== VIT_05s0094g00150 Membrane-associated 30 kDa protein, chloroplastic, Vitis vinifera ==

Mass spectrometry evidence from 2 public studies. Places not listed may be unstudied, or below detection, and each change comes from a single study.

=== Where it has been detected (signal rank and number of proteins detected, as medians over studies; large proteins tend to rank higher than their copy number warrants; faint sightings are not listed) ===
leaf petiole; no. 1700 of 3900 (1 study)
leaf petiole (Vitis vinifera with Grapevine red blotch virus); no. 1900 of 4000 (1 study)

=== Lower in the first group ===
veraison vs pre-veraison — berry mesocarp of Niagara Rosada grapevine — quantified only in Pre-veraison (n=3)
post-veraison vs pre-veraison — berry mesocarp of Niagara Rosada grapevine — quantified only in Pre-veraison (n=3)